rad51-a – DNA repair protein RAD51 homolog A, Xenopus laevis [Q91918]

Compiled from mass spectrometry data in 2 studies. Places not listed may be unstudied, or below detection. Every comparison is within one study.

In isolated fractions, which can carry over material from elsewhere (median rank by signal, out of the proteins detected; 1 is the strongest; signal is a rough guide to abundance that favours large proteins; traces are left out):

- egg extract, chromatin: #150 of 1100 (2 studies, 57 to 240)

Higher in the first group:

- sperm chromatin re-isolated from Xenopus laevis egg extract; UV-C irradiated DNA vs untreated DNA: 1.6× (n=4)
- chromatin-bound proteins from sperm chromatin incubated in Xenopus laevis egg extract; UV-C (2000 J/m2) treated vs untreated sperm chromatin, both in mock-depleted extract: 2.7× (n=4)

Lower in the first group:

- chromatin-bound proteins from sperm chromatin incubated in Xenopus laevis egg extract; Rev1 depletion vs mock depletion, on UV-C treated sperm chromatin: 1.6× (n=4)